# PIR (Pirin), Sus scrofa

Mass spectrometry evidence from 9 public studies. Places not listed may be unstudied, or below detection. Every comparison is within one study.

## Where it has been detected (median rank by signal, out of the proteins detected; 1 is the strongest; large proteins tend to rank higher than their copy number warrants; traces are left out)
* stomach pylorus  rank 730 of 3000 (1 study)
* cerebral cortex  rank 1300 of 4600 (1 study)
* pancreatic ductal organoids  rank 1800 of 8300 (1 study)
* lung  rank 1600 of 2800 (2 studies, 640 to 2500)
* caudate nucleus  rank 2900 of 5100 (1 study)
* pituitary gland  rank 3700 of 6400 (1 study)
* right atrium  rank 3500 of 5200 (1 study)
* left atrium  rank 3600 of 5200 (1 study)
* lung  rank 3900 of 6100 (1 study)

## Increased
* 6 months vs 0 months old, small-body Lijiang pigs — longissimus dorsi muscle of small-body Lijiang pigs — 1.9-fold (n=3)